## Mus musculus Fbxw19 (F-box and WD-40 domain protein 19)

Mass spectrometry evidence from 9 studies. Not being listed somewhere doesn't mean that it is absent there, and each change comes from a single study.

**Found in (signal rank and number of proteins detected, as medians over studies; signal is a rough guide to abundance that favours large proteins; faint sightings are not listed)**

- full-grown oocytes | #11 of 4200 (1 study)
- MII oocytes | #46 of 1800 (2 studies, 45 to 47)
- oocytes and preimplantation embryos | #90 of 2600 (1 study)
- oocytes | #65 of 1300 (4 studies, 19 to 120)
- mini-oocytes | #400 of 6000 (1 study)

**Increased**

- oocytes isolated from mouse ovaries; postnatal day 5 vs day 2: 3.5-fold (n=6)
- oocytes isolated from mouse ovaries; postnatal day 10 vs day 5: 4.3-fold (n=6)
- oocytes isolated from mouse ovaries; postnatal day 15 vs day 10: 5-fold (n=6)

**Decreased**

- oocyte-like cells (mini-oocytes) induced in culture from mouse embryonic stem cells vs fully grown oocytes collected from ovaries of mice; 4F mini-oocytes (day 21) vs in vivo fully grown oocytes: 42-fold (n=3)
- oocyte-like cells (mini-oocytes) induced in culture from mouse embryonic stem cells vs fully grown oocytes collected from ovaries of mice; 8F mini-oocytes (day 21) vs in vivo fully grown oocytes: 36-fold (n=3)